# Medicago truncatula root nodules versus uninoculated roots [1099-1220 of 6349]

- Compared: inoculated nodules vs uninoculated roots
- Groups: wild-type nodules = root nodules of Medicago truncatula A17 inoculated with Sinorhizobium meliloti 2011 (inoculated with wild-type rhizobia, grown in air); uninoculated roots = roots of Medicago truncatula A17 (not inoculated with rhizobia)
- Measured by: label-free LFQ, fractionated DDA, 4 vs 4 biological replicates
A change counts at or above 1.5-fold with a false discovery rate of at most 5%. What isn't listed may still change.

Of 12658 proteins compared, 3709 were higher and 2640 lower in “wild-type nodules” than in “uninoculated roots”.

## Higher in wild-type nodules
sitA (Manganese ABC transporter periplasmic substrate binding protein): 200-fold, 4/4 agree; ID:35965949 (hypothetical protein): 200-fold, 4/4 agree; 25484870 (Legume lectin beta domain protein) from Medicago truncatula: 190-fold, 4/4 agree; ID:35973392 (hypothetical protein): 190-fold, 4/4 agree; ENOD8 (GDSL esterase/lipase ENOD8) from Medicago truncatula: 190-fold, 4/4 agree; LB6 (Leghemoglobin 6) from Medicago truncatula: 190-fold, 4/4 agree; carB (putative carbamoyl-phosphate synthase large chain (ammonia chain arginine biosynthesis) protein): 190-fold, 4/4 agree; clpB (putative ATP-dependent protease (heat shock protein)): 190-fold, 4/4 agree; pyc (Pyruvate carboxylase): 190-fold, 4/4 agree; pgm (putative phosphoglucomutase (glucose phosphomutase)): 190-fold, 4/4 agree; fixU (FixU nitrogen fixation protein): 180-fold, 4/4 agree; dppA1 (Oligopeptide ABC transporter,periplasmic solute-binding component): 180-fold, 4/4 agree; ID:35967894 (hypothetical protein): 180-fold, 4/4 agree; clpX (putative ATP-dependent CLP protease ATP-binding subunit): 180-fold, 4/4 agree; pheS (putative phenylalanyl-tRNA synthetase alpha chain): 180-fold, 4/4 agree; argF1 (putative ornithine carbamoyltransferase): 180-fold, 4/4 agree; murE (putative udp-N-acetylmuramoylalanyl -D-glutamate--2,6-diaminopimelate ligase): 180-fold, 4/4 agree; rph (putative ribonuclease PH protein): 170-fold, 4/4 agree; rpoD (RNA polymerase sigma factor transcription regulation protein): 170-fold, 4/4 agree; rplD (putative 50S ribosomal protein L4): 160-fold, 4/4 agree; sitB (Manganese ABC transporter ATPase): 160-fold, 4/4 agree; ID:35965488 (Putative peptidase): 160-fold, 4/4 agree; lepB (putative signal peptidase I transmembrane protein): 160-fold, 4/4 agree; macA (Putative macrolide-specific efflux protein): 160-fold, 4/4 agree; trpS (putative tryptophanyl-tRNA synthetase): 160-fold, 4/4 agree; ID:35935092 (putative spermidine/putrescine ABC transporter ATP-binding protein): 160-fold, 4/4 agree; shmR (Hemin-binding outer membrane receptor): 160-fold, 4/4 agree; gyrA (putative DNA gyrase subunit A): 160-fold, 4/4 agree.
nuoC1 (NADH dehydrogenase I chain C): 160-fold, 4/4 agree; groEL5 (Putative heat shock protein GroEL): 150-fold, 4/4 agree; 25500040 (Plasma membrane ATPase) from Medicago truncatula: 150-fold, 4/4 agree; cfa2 (Cyclopropane-fatty-acyl synthase): 150-fold, 4/4 agree; ID:35968430 (Hypothetical protein): 150-fold, 4/4 agree; ileS (putative isoleucyl-tRNA synthetase): 150-fold, 4/4 agree; ID:35967383 (Putative DNA polymerase III,delta subunit): 150-fold, 4/4 agree; iunH (Inosine-uridine nucleoside N-ribohydrolase): 150-fold, 4/4 agree; etf (putative electron transfer flavoprotein-ubiquinone oxidoreductase): 140-fold, 4/4 agree; ndvB (Beta-(1,2)-glucan production associated transmembrane protein): 140-fold, 4/4 agree; guaA (putative GMP synthase glutamine-hydrolyzing protein): 140-fold, 4/4 agree; ID:35973288 (Putative ATP-binding ABC transporter): 140-fold, 4/4 agree.

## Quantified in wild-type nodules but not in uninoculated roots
ribE (putative riboflavin synthase alpha chain): 4/4 replicates; ID:35965526 (putative amidase): 4/4 replicates; bfr (putative bacterioferritin (Bfr) (cytochrome B-1) (cytochrome B-557) protein): 4/4 replicates; MTR_5g069530 (Nodule Cysteine-Rich (NCR) secreted peptide) from Medicago truncatula: 4/4 replicates; ID:35937994 (Putative DNA ligase): 4/4 replicates; rnk1 (Putative regulator of nucleoside diphosphate kinase): 4/4 replicates; ID:35966764 (putative transmembrane protein): 4/4 replicates; ID:35935181 (Putative transcriptional regulator): 4/4 replicates; dapB (putative dihydrodipicolinate reductase): 4/4 replicates; ID:35968055 (Hypothetical protein): 4/4 replicates.
ID:35969017 (hypothetical protein): 4/4 replicates; MTR_6g445040 (Nodule Cysteine-Rich (NCR) secreted peptide) from Medicago truncatula: 4/4 replicates; ID:35967891 (Oxidoreductase): 4/4 replicates; lppA (Putative outer membrane protein precursor): 4/4 replicates; moaD (putative molybdopterin MPT converting factor,subunit 1 protein): 4/4 replicates; ID:35965521 (Putative sugar isomerase): 4/4 replicates; ID:35973445 (hypothetical protein): 4/4 replicates; ID:35918828 (Hypothetical protein): 4/4 replicates; MTR_6g061820 (Nodule Cysteine-Rich (NCR) secreted peptide) from Medicago truncatula: 4/4 replicates; hisB (putative imidazoleglycerol-phosphate dehydratase): 4/4 replicates.
ID:35966979 (hypothetical protein): 4/4 replicates; fmt (putative methionyl-tRNA formyltransferase): 4/4 replicates; ID:35968070 (hypothetical protein): 4/4 replicates; pdxH (putative pyridoxamine 5-phosphate oxidase (PNP/PMP oxidase)): 4/4 replicates; nifN (NifN Nitrogenase Fe-Mo cofactor biosynthesis protein): 4/4 replicates; 11406909 (Papain family cysteine protease) from Medicago truncatula: 4/4 replicates; Q2HVD1 (Calmodulin-binding family protein) from Medicago truncatula: 4/4 replicates; ID:35938346 (hypothetical protein): 4/4 replicates; ID:35967782 (Putative protease inhibitor): 4/4 replicates; ID:35918720 (hypothetical protein): 4/4 replicates.
ID:35967365 (putative transmembrane protein): 4/4 replicates; MTR_0330s0020 (Nodule Cysteine-Rich (NCR) secreted peptide) from Medicago truncatula: 4/4 replicates; rimJ (putative ribosomal-protein-alanine acetyltransferase): 4/4 replicates; ID:35969013 (hypothetical protein): 4/4 replicates; mraW (putative S-adenosyl-L-methionine-dependent methyltransferase): 4/4 replicates; nodQ1 (NodQ1 ATP-sulfurylase large subunit-APS kinase): 4/4 replicates; aarF (putative ubiquinone biosynthesis protein): 4/4 replicates; ID:35973066 (hypothetical protein): 4/4 replicates; 25492382 (Carboxypeptidase) from Medicago truncatula: 4/4 replicates; mocF (Putative ferredoxin reductase): 4/4 replicates.
MTR_5g032030 (Uncharacterized protein) from Medicago truncatula: 4/4 replicates.

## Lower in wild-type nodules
11424057 (Syntaxin of plants 122 protein): 4.7-fold, 4/4 agree; 11434893 (Phospholipid-transporting ATPase): 4.7-fold, 4/4 agree; MTR_5g094530 ((E)-beta-caryophyllene synthase): 4.7-fold, 4/4 agree; 11406693 (Putative nuclease S(1)): 4.7-fold, 4/4 agree; 11434138 (Phenylalanine ammonia-lyase): 4.7-fold, 4/4 agree; MTR_2g023290 (F0F1 ATP synthase subunit gamma): 4.7-fold, 4/4 agree; 25484008 (Serine/Threonine-kinase CCR1-like protein): 4.7-fold, 4/4 agree; 11425589 (Plastocyanin-like domain protein): 4.6-fold, 4/4 agree; 11420916 (Cysteine proteinase inhibitor): 4.6-fold, 3/3 agree; 25480055 (Flavonol synthase/flavanone 3-hydroxylase): 4.6-fold, 4/4 agree; I3SNR4 (NAD(P)-binding rossmann-fold protein): 4.6-fold, 4/4 agree; 11418054 (Glutathione S-transferase, amino-terminal domain protein): 4.6-fold, 4/4 agree.
25500194 (NADP-dependent alkenal double bond reductase): 4.6-fold, 4/4 agree; MTR_1g110110 (Wall associated kinase-like protein): 4.6-fold, 3/3 agree; A0A072TL56 (LRR receptor-like kinase plant-like protein): 4.6-fold, 4/4 agree; 11414308 (Putative Longin-like domain-containing protein): 4.6-fold, 4/4 agree; 11420052 (Disease-resistance response protein): 4.6-fold, 4/4 agree; 25490244 (WAT1-related protein): 4.6-fold, 4/4 agree; MTR_1g040195 (Benzyl alcohol O-benzoyltransferase): 4.5-fold, 4/4 agree; G7IW34 (NADPH:quinone oxidoreductase-like protein): 4.5-fold, 4/4 agree; 11428131 (Acidic endochitinase): 4.5-fold, 3/3 agree; 25499316 (Phenylalanine ammonia-lyase): 4.5-fold, 4/4 agree; 25484194 (S-(hydroxymethyl)glutathione dehydrogenase): 4.5-fold, 4/4 agree; G7IV59 (Mn-specific cation diffusion facilitator transporter MTP8.1): 4.5-fold, 4/4 agree.
25487273 (Calcium-binding EF-hand protein): 4.5-fold, 4/4 agree; 25494435 (Putative (S)-norcoclaurine synthase): 4.5-fold, 4/4 agree; G7ITE2 (Folate gamma-glutamyl hydrolase): 4.5-fold, 4/4 agree; 11433272 (Putative nucleotide-binding alpha-beta plait domain-containing protein): 4.5-fold, 3/3 agree; 11411504 (Putative EF-hand domain pair protein): 4.4-fold, 4/4 agree; 11418386 (2OG-Fe(II) oxygenase family oxidoreductase): 4.4-fold, 4/4 agree; G7ITS6 (BZIP family transcription factor): 4.4-fold, 4/4 agree; 11410247 (Disease-resistance response protein): 4.4-fold, 4/4 agree; 11409080 (Glutathione S-transferase, amino-terminal domain protein): 4.4-fold, 4/4 agree; 11439410 (Caffeoyl-CoA 3-O-methyltransferase): 4.4-fold, 3/3 agree; psbE (Cytochrome b559 subunit alpha): 4.4-fold, 2/2 agree; A0A072VG66 (Polygalacturonase/glycoside hydrolase family protein): 4.4-fold, 4/4 agree.
MTR_7g056510 (G-type lectin S-receptor-like Serine/Threonine-kinase): 4.4-fold, 4/4 agree; G7K4E4 (Cytochrome P450 family 71 protein): 4.4-fold, 4/4 agree; 11437617 (Chitinase (Class Ib) / Hevein): 4.4-fold, 4/4 agree; 11442149 (Ribulose bisphosphate carboxylase/oxygenase activase): 4.4-fold, 4/4 agree; 11409998 (Matrix metalloproteinase): 4.4-fold, 2/2 agree.